Library-matched metabolites in culture medium of the diatom Pseudo-nitzschia multiseries

Pseudo-nitzschia multiseries is a marine diatom known to produce domoic acid, a neurotoxin behind amnesic shellfish poisoning. Cultures grown with their associated bacteria were filtered, and dissolved organic matter from the medium was analysed by untargeted LC-MS/MS. Compounds were named by spectral library matching, so most molecules stay unnamed.

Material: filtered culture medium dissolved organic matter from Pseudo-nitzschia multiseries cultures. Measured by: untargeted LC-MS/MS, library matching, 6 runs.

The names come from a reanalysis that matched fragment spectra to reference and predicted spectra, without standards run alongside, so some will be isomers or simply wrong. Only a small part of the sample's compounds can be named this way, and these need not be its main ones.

Dihydroactinidiolide: found in 6 of 6 runs; Domoic acid: found in 6 of 6 runs; Loliolide: found in 6 of 6 runs; Lumichrome: found in 4 of 6 runs; Kynurenine: found in 2 of 6 runs.

Domoic acid is matched in the medium, as expected for this toxin-producing species. Carotenoid breakdown products (dihydroactinidiolide, loliolide), lumichrome and the tryptophan metabolite kynurenine are also named.